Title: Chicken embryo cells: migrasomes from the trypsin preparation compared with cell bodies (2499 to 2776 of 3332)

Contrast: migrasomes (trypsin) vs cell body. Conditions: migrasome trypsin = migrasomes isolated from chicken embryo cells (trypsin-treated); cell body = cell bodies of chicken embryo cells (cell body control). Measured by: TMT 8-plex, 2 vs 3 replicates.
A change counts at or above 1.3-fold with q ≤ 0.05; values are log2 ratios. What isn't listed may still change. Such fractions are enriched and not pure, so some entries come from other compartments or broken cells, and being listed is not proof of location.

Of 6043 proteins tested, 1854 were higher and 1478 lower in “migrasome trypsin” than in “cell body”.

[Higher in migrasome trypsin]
• AAA domain-containing protein (SPG7); +0.9, 2/2 agree
• Uncharacterized protein (FAM129A); +0.9, 2/2 agree
• Uncharacterized protein (PLTP); +0.9, 2/2 agree
• Transmembrane channel-like protein (TMC7); +0.9, 2/2 agree
• 5-aminolevulinate synthase, non-specific, mitochondrial (ALAS1); +0.9, 2/2 agree
• Uncharacterized protein (TLN2); +0.9, 2/2 agree
• TM2 domain-containing protein (TM2D3); +0.9, 2/2 agree
• UDP-glucuronate decarboxylase 1 (UXS1); +0.9, 2/2 agree
• FtsJ domain-containing protein (MRM2); +0.9, 2/2 agree
• Ig-like domain-containing protein (LOC768350); +0.9, 2/2 agree
• Protein-tyrosine-phosphatase (PTPRG); +0.9, 2/2 agree
• Peptide O-xylosyltransferase 1 (XYLT1); +0.9, 2/2 agree
• Succinate--CoA ligase (SUCLA2); +0.9, 2/2 agree
• Ovoinhibitor (SPINK5); +0.9, 2/2 agree
• Surfeit locus protein 1 (SURF1); +0.9, 2/2 agree
• Uncharacterized protein (BANF1); +0.9, 2/2 agree
• Maleylacetoacetate isomerase (GSTZ1); +0.9, 2/2 agree
• Uncharacterized protein (GCDH); +0.9, 2/2 agree
• NADH-cytochrome b5 reductase (CYB5R2); +0.9, 2/2 agree
• Transmembrane protein 63B (E1C7I8); +0.9, 2/2 agree
• Uncharacterized protein (RETSAT); +0.9, 2/2 agree
• Dolichyldiphosphatase (DOLPP1); +0.9, 2/2 agree
• Extracellular sulfatase (SULF2); +0.9, 2/2 agree
• Delta-6 fatty acid desaturase (FADS2); +0.9, 2/2 agree
• Uncharacterized protein (DHRS7); +0.9, 2/2 agree
• Rab-GAP TBC domain-containing protein (LOC423110); +0.9, 2/2 agree
• MRP-S28 domain-containing protein (MRPS35); +0.9, 2/2 agree
• Uncharacterized protein (SLC25A22); +0.9, 2/2 agree
• Tubulin alpha chain (TUBAL3); +0.9, 2/2 agree
• V-type proton ATPase subunit a (ATP6V0A4); +0.9, 2/2 agree
• Uncharacterized protein (PTPRB); +0.9, 2/2 agree
• MICOS complex subunit MIC27 (APOOL); +0.9, 2/2 agree
• Cytochrome P450 family 7 subfamily B member 1 (A0A1D5NYP5); +0.9, 2/2 agree
• Phosvitin (VTG1); +0.9, 2/2 agree
• MFS domain-containing protein (MFSD10); +0.9, 2/2 agree
• Mitochondrial import receptor subunit TOM7 homolog (TOMM7); +0.9, 2/2 agree
• HpcH_HpaI domain-containing protein (CLYBL); +0.9, 2/2 agree
• Calpain catalytic domain-containing protein (CAPN6); +0.9, 2/2 agree
• ZZ-type domain-containing protein (DTNA); +0.9, 2/2 agree
• Protein-tyrosine-phosphatase (PTPRF); +0.9, 2/2 agree
• Out at first protein homolog (oaf); +0.9, 2/2 agree
• Mitochondrial nucleoid factor 1 (C26H6ORF125); +0.9, 2/2 agree
• Uncharacterized protein (TMEM106B); +0.9, 2/2 agree
• Myosin light polypeptide 6 (MYL6); +0.9, 2/2 agree
• Uncharacterized protein (SLC12A7); +0.9, 2/2 agree
• PH domain-containing protein (PLEKHO2); +0.9, 2/2 agree
• Sigma non-opioid intracellular receptor 1 (SIGMAR1); +0.9, 2/2 agree
• Alpha-L-fucosidase (FUCA1); +0.9, 2/2 agree
• DAO domain-containing protein (L2HGDH); +0.9, 2/2 agree
• Hexosyltransferase (CHSY3); +0.9, 2/2 agree
• Cation-transporting ATPase (ATP13A1); +0.9, 2/2 agree
• Metaxin (MTX3); +0.9, 2/2 agree
• Polyribonucleotide nucleotidyltransferase (PNPT1); +0.9, 2/2 agree
• Uncharacterized protein (AIDA); +0.9, 2/2 agree
• ATP-dependent RNA helicase SUPV3L1, mitochondrial (SUPV3L1); +0.9, 2/2 agree
• Male-enhanced antigen 1 (MEA1); +0.9, 2/2 agree
• Protein TENP (TENP); +0.9, 2/2 agree
• Uncharacterized protein (MPP6); +0.9, 2/2 agree
• PKS_ER domain-containing protein (MECR); +0.9, 2/2 agree
• Heparan-sulfate 6-O-sulfotransferase 1 (HS6ST1); +0.9, 2/2 agree
• Uncharacterized protein (GRSF1); +0.9, 2/2 agree
• Glycine hydroxymethyltransferase (A0A3Q2TUC5); +0.9, 2/2 agree
• Aldedh domain-containing protein (ALDH6A1); +0.9, 2/2 agree
• Uncharacterized protein (PCCB); +0.9, 2/2 agree
• SH3 domain-containing protein (MIA3); +0.9, 2/2 agree
• TPR_REGION domain-containing protein (SGTB); +0.9, 2/2 agree
• RAP domain-containing protein (FASTKD2); +0.9, 2/2 agree
• Activation peptide fragment 1 (F2); +0.9, 2/2 agree
• NADH-ubiquinone oxidoreductase chain 5 (MT-ND5); +0.9, 2/2 agree
• Uncharacterized protein (MRPL38); +0.9, 2/2 agree
• Death domain-containing protein (TNFRSF14); +0.9, 2/2 agree
• NAD kinase 2, mitochondrial (NADK2); +0.8, 2/2 agree
• WD_REPEATS_REGION domain-containing protein (WDR20); +0.8, 2/2 agree
• Alpha-mannosidase (MAN2A2); +0.8, 2/2 agree
• NADH dehydrogenase [ubiquinone] 1 alpha subcomplex subunit 12 (NDUFA12); +0.8, 2/2 agree
• GTPase HRas (HRAS); +0.8, 2/2 agree
• Uncharacterized protein (C22orf39); +0.8, 2/2 agree
• Uncharacterized protein (CERS5); +0.8, 2/2 agree
• J domain-containing protein (SEC63); +0.8, 2/2 agree
• VOC domain-containing protein (MCEE); +0.8, 2/2 agree
• Glutathione S-transferase kappa (GSTK1); +0.8, 2/2 agree
• Non-specific serine/threonine protein kinase (CSNK1G1); +0.8, 2/2 agree
• RF_PROK_I domain-containing protein (MTRF1L); +0.8, 2/2 agree
• Uncharacterized protein (EMILIN2); +0.8, 2/2 agree
• Coproporphyrinogen oxidase (CPOX); +0.8, 2/2 agree
• CMD domain-containing protein (LOC768709); +0.8, 2/2 agree
• SSD domain-containing protein (PTCHD3L); +0.8, 2/2 agree
• Uncharacterized protein (ACPP); +0.8, 2/2 agree
• Erf4 domain-containing protein (CHIC2); +0.8, 2/2 agree
• Alpha-N-acetylgalactosaminide alpha-2,6-sialyltransferase 1 (ST6GALNAC1); +0.8, 2/2 agree
• Protein O-linked-mannose beta-1,4-N-acetylglucosaminyltransferase 2 (POMGNT2); +0.8, 2/2 agree
• E3 ubiquitin-protein ligase RNF170 (RNF170); +0.8, 2/2 agree
• SREBF chaperone (SCAP); +0.8, 2/2 agree
• Uncharacterized protein (A0A3Q2U2H4); +0.8, 2/2 agree
• Dolichyl-phosphate-mannose--protein mannosyltransferase (POMT1); +0.8, 2/2 agree
• Uncharacterized protein (MTPAP); +0.8, 2/2 agree
• Cas1_AcylT domain-containing protein (CASD1); +0.8, 2/2 agree
• Uncharacterized protein (RASA3); +0.8, 2/2 agree
• 60S ribosomal protein L35a (RPL35A); +0.8, 2/2 agree
• Mitochondrial 18 kDa protein (MTFP1); +0.8, 2/2 agree
• Uncharacterized protein (ABCC9); +0.8, 2/2 agree
• Tyrosine-protein kinase receptor (INSR); +0.8, 2/2 agree
• Uncharacterized protein (RFTN2); +0.8, 2/2 agree
• Uncharacterized protein (TFAM); +0.8, 2/2 agree
• Uncharacterized protein (C7H2ORF47); +0.8, 2/2 agree
• Leucyl-tRNA synthetase (LARS2); +0.8, 2/2 agree
• Aminotran_1_2 domain-containing protein (SPTLC2); +0.8, 2/2 agree
• PDZ domain-containing protein (HTRA2); +0.8, 2/2 agree
• Rhomboid domain-containing protein (RHBDF1); +0.8, 2/2 agree
• Collagen alpha-1(XIV) chain (COL14A1); +0.8, 2/2 agree
• Pyruvate dehydrogenase E1 component subunit alpha (PDHA2); +0.8, 2/2 agree
• DUF4392 domain-containing protein (C5H14orf159); +0.8, 2/2 agree
• NADH-cytochrome b5 reductase (CYB5R1); +0.8, 2/2 agree
• Xylosyl- and glucuronyltransferase LARGE2s (LARGE2); +0.8, 2/2 agree
• Uncharacterized protein (SLC25A5); +0.8, 2/2 agree
• APP; +0.8, 2/2 agree
• NACHT domain-containing protein (NLRX1); +0.8, 2/2 agree
• Collagen alpha-1(III) chain (COL3A1); +0.8, 2/2 agree
• Uncharacterized protein (TXLNG); +0.8, 2/2 agree
• Uncharacterized protein (UQCC1); +0.8, 2/2 agree
• Uncharacterized protein (SNTB2); +0.8, 2/2 agree
• 39S ribosomal protein L16, mitochondrial (MRPL16); +0.8, 2/2 agree
• Uncharacterized protein (ATPAF2); +0.8, 2/2 agree
• KOW domain-containing protein (MRPL24); +0.8, 2/2 agree
• Cathepsin C (CTSC); +0.8, 2/2 agree
• Uncharacterized protein (H6PD); +0.8, 2/2 agree
• 40S ribosomal protein S8 (RPS8); +0.8, 2/2 agree
• Uncharacterized protein (MCCC2); +0.8, 2/2 agree
• Uncharacterized protein (MRPS14); +0.8, 2/2 agree
• PlsC domain-containing protein (AGPAT4); +0.8, 2/2 agree
• p37NB protein (P37NB); +0.8, 2/2 agree
• Threonyl-tRNA synthetase (TARS2); +0.8, 2/2 agree
• TGF-beta receptor type-2 (AMHR2); +0.8, 2/2 agree
• Uncharacterized protein (COX17); +0.8, 2/2 agree
• Monocyte differentiation antigen CD14 (CD14); +0.8, 2/2 agree
• Dynamin-like 120 kDa protein, form S1 (OPA1); +0.8, 2/2 agree
• Uncharacterized protein (SPPL3); +0.8, 2/2 agree
• Methyltransf_11 domain-containing protein (METTL7A); +0.8, 2/2 agree
• Uncharacterized protein (EFR3B); +0.8, 2/2 agree

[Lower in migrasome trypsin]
• C3H1-type domain-containing protein (HELZ); -0.5, 2/2 agree
• Uncharacterized protein (RBM23); -0.5, 2/2 agree
• Uncharacterized protein (MAP1S); -0.5, 2/2 agree
• Uncharacterized protein (VPS8); -0.5, 2/2 agree
• LIM and SH3 domain protein 1 (LASP1); -0.5, 2/2 agree
• Uncharacterized protein (ARHGAP10); -0.5, 2/2 agree
• Histone domain-containing protein (NFYC); -0.5, 2/2 agree
• HMA domain-containing protein (RBP14L); -0.5, 2/2 agree
• Ceramide transfer protein (COL4A3BP); -0.5, 2/2 agree
• Uncharacterized protein (ACAT2); -0.5, 2/2 agree
• COP9 signalosome complex subunit 8 (COPS8); -0.5, 2/2 agree
• Sas10 domain-containing protein (UTP3); -0.5, 2/2 agree
• Tryptophan--tRNA ligase, cytoplasmic (WARS); -0.5, 2/2 agree
• PPM-type phosphatase domain-containing protein (PPM1A); -0.5, 2/2 agree
• Uncharacterized protein (DENND4C); -0.5, 2/2 agree
• 15-oxoprostaglandin 13-reductase (PTGR1); -0.5, 2/2 agree
• Uncharacterized protein (SYTL4); -0.5, 2/2 agree
• Transitional endoplasmic reticulum ATPase (LOC430766); -0.5, 2/2 agree
• E3 ubiquitin-protein ligase subunit KPC2 (UBAC1); -0.5, 2/2 agree
• Uncharacterized protein (VPS45); -0.5, 2/2 agree
• CCR4-NOT transcription complex subunit 11 (CNOT11); -0.5, 2/2 agree
• NEDD8-activating enzyme E1 regulatory subunit (NAE1); -0.5, 2/2 agree
• PX domain-containing protein (SNX4); -0.5, 2/2 agree
• Uncharacterized protein (TPM3); -0.5, 2/2 agree
• Uncharacterized protein (E1C0V8); -0.5, 2/2 agree
• BAR domain-containing protein (BIN3); -0.5, 2/2 agree
• Cir_N domain-containing protein (CWC25); -0.5, 2/2 agree
• SAP domain-containing protein (ERI1); -0.5, 2/2 agree
• COMM domain-containing protein (COMMD6); -0.5, 2/2 agree
• D-erythrulose reductase (DER); -0.5, 2/2 agree
• Uncharacterized protein (ZFP36L2); -0.5, 2/2 agree
• 3'-phosphoadenosine-5'-phosphosulfate synthase (PAPSS1); -0.5, 2/2 agree
• Uncharacterized protein (XRCC4); -0.5, 2/2 agree
• Vacuolar protein sorting-associated protein 11 homolog (VPS11); -0.5, 2/2 agree
• Small ribosomal subunit protein uS2 (RPSA); -0.5, 2/2 agree
• Uncharacterized protein (SH3BP2); -0.5, 2/2 agree
• Uncharacterized protein (MED27); -0.5, 2/2 agree
• Transmembrane protein 11, mitochondrial (TMEM11); -0.5, 2/2 agree
• Uncharacterized protein (RRP1B); -0.5, 2/2 agree
• Splicing regulatory glutamic acid and lysine rich protein 1 (A0A1D5PFW3); -0.5, 2/2 agree
• Protein kinase domain-containing protein (MAP2K4); -0.5, 2/2 agree
• Smg4_UPF3 domain-containing protein (UPF3B); -0.5, 2/2 agree
• DNA ligase (LIG3); -0.5, 2/2 agree
• Heat shock 70 kDa protein 14 (HSPA14); -0.5, 2/2 agree
• Threonyl-tRNA synthetase (TARSL2); -0.5, 2/2 agree
• Selenoprotein W (SELENOW); -0.5, 2/2 agree
• Glutathione synthetase (GSS); -0.5, 2/2 agree
• Uncharacterized protein (CHMP5); -0.5, 2/2 agree
• Uncharacterized protein (PTPN13); -0.5, 2/2 agree
• Uncharacterized protein (MACF1); -0.5, 2/2 agree
• WD_REPEATS_REGION domain-containing protein (IFT140); -0.5, 2/2 agree
• Uncharacterized protein (BICD2); -0.5, 2/2 agree
• Protein quaking (QKI); -0.5, 2/2 agree
• Vacuolar protein sorting-associated protein 51 homolog (VPS51); -0.5, 2/2 agree
• JmjC domain-containing protein (KDM3B); -0.5, 2/2 agree
• Ribosome assembly factor mrt4 (MRTO4); -0.5, 2/2 agree
• Inorganic diphosphatase (PPA1); -0.5, 2/2 agree
• Rho GTPase-activating protein 26 (ARHGAP26); -0.5, 2/2 agree
• HTH La-type RNA-binding domain-containing protein (LARP1); -0.5, 2/2 agree
• Uncharacterized protein (WDR47); -0.5, 2/2 agree
• Diphthine methyl ester synthase (DPH5); -0.5, 2/2 agree
• Glutathione peroxidase (GPX4); -0.5, 2/2 agree
• Kinesin-like protein (KIF5B); -0.5, 2/2 agree
• Cystathionine beta-synthase (CBSL); -0.5, 2/2 agree
• Uncharacterized protein (DCTN5); -0.5, 2/2 agree
• Deubiquitinating enzyme CYLD (CYLD); -0.5, 2/2 agree
• Cysteine protease ATG4B (ATG4B); -0.5, 2/2 agree
• Uncharacterized protein (CETN1); -0.5, 2/2 agree
• Synaptogyrin (SYNGR2); -0.5, 2/2 agree
• Trafficking protein particle complex subunit 11 (TRAPPC11); -0.5, 2/2 agree
• Conserved oligomeric Golgi complex subunit 8 (COG8); -0.5, 2/2 agree
• Uncharacterized protein (GAS2); -0.5, 2/2 agree
• Glutamine amidotransferase (GMPS); -0.5, 2/2 agree
• Peptidase_M24 domain-containing protein (PA2G4); -0.5, 2/2 agree
• E2 ubiquitin-conjugating enzyme (UBE2K); -0.5, 2/2 agree
• Uncharacterized protein (TTLL12); -0.5, 2/2 agree
• Trafficking protein particle complex subunit 13 (TRAPPC13); -0.5, 2/2 agree
• Calcium/calmodulin-dependent protein kinase (CAMK2G); -0.5, 2/2 agree
• Ubiquitin carboxyl-terminal hydrolase (USP4); -0.5, 2/2 agree
• Nuclear nucleic acid-binding protein C1D (C1D); -0.5, 2/2 agree
• WASH complex subunit 1 (WASHC1); -0.5, 2/2 agree
• Calponin-1 (CNN1); -0.5, 2/2 agree
• Uncharacterized protein (SYNPO); -0.5, 2/2 agree
• Cellular retinoic acid-binding protein 2 (CRABP2); -0.5, 2/2 agree
• VIR_N domain-containing protein (KIAA1429); -0.5, 2/2 agree
• Uncharacterized protein (CPSF3); -0.5, 2/2 agree
• Uncharacterized protein (KIF1B); -0.5, 2/2 agree
• Uncharacterized protein (TMEM199); -0.5, 2/2 agree
• Uncharacterized protein (NT5C1B); -0.5, 2/2 agree
• Uncharacterized protein (DNAJC7); -0.5, 2/2 agree
• Uncharacterized protein (PATJ); -0.5, 2/2 agree
• Pre-mRNA-splicing factor SPF27 (BCAS2); -0.5, 2/2 agree
• Enhancer of mRNA-decapping protein 4 (EDC4); -0.5, 2/2 agree
• Uncharacterized protein (ANK3); -0.5, 2/2 agree
• DNA replication licensing factor MCM2 (MCM2); -0.5, 2/2 agree
• Galectin-related protein (LGALSL); -0.5, 2/2 agree
• Uncharacterized protein (A0A3Q2UI73); -0.5, 2/2 agree
• Peptidylprolyl isomerase (FKBP15); -0.5, 2/2 agree
• Bis(5'-adenosyl)-triphosphatase (FHIT); -0.5, 2/2 agree
• DUF1681 domain-containing protein (NECAP1); -0.5, 2/2 agree
• Trifunctional purine biosynthetic protein adenosine-3 (GART); -0.5, 2/2 agree
• CDK5 regulatory subunit-associated protein 1-like 1 (CDKAL1); -0.5, 2/2 agree
• Nucleolar complex protein 2 homolog (NOC2L); -0.5, 2/2 agree
• CortBP2 domain-containing protein (CTTNBP2NL); -0.5, 2/2 agree
• Uncharacterized protein (RBMS2); -0.5, 2/2 agree
• Malignant T-cell-amplified sequence 1 (MCTS1); -0.5, 2/2 agree
• Tyrosine-protein phosphatase non-receptor type (PTPN21); -0.5, 2/2 agree
• Autophagy_act_C domain-containing protein (ATG3); -0.5, 2/2 agree
• Proteasome subunit beta type-5 (PSMB5); -0.5, 2/2 agree
• RING-type E3 ubiquitin transferase (UHRF2); -0.5, 2/2 agree
• Protein-lysine N-trimethyltransferase SMYD5 (SMYD5); -0.5, 2/2 agree
• Uncharacterized protein (CAPG); -0.5, 2/2 agree
• N-glycanase 1 (NGLY1); -0.5, 2/2 agree
• ANK_REP_REGION domain-containing protein (ANKHD1); -0.5, 2/2 agree
• Tubulin beta chain (TUBB3); -0.5, 2/2 agree
• NAD(+) kinase (NADK); -0.5, 2/2 agree
• Uncharacterized protein (REPS1); -0.4, 2/2 agree
• Protein argonaute-2 (AGO2); -0.4, 2/2 agree
• RNA helicase (RP11-529K1.3); -0.4, 2/2 agree
• Protein phosphatase 1 regulatory subunit (PPP1R12A); -0.4, 2/2 agree
• AAA domain-containing protein (RFC3); -0.4, 2/2 agree
• Tripartite motif protein 7 (TRIM7.2); -0.4, 2/2 agree
• E3 ubiquitin-protein ligase (DTX3L); -0.4, 2/2 agree
• Phenylalanyl-tRNA synthetase beta subunit (FARSB); -0.4, 2/2 agree
• Coiled-coil domain-containing protein 53 (CCDC53); -0.4, 2/2 agree
• Transcription factor p65 (RELA); -0.4, 2/2 agree
• 6-O-methylguanine-DNA methyltransferase (MGMT); -0.4, 2/2 agree
• Integrator complex subunit 2 (INTS2); -0.4, 2/2 agree
• Glutathione transferase (LOC396380); -0.4, 2/2 agree
• Uncharacterized protein (NRBF2); -0.4, 2/2 agree
• TRMT1-like protein (TRMT1L); -0.4, 2/2 agree
• Density-regulated protein (DENR); -0.4, 2/2 agree
• Uncharacterized protein (PLEKHA1); -0.4, 2/2 agree
• Uncharacterized protein (TMOD3); -0.4, 2/2 agree
• Core histone macro-H2A (H2AFY2); -0.4, 2/2 agree
• Uncharacterized protein (EIF4G3); -0.4, 2/2 agree
• Myotubularin phosphatase domain-containing protein (MTMR9); -0.4, 2/2 agree
• Mediator of RNA polymerase II transcription subunit 1 (MED1); -0.4, 2/2 agree
• Uncharacterized protein (XRN1); -0.4, 2/2 agree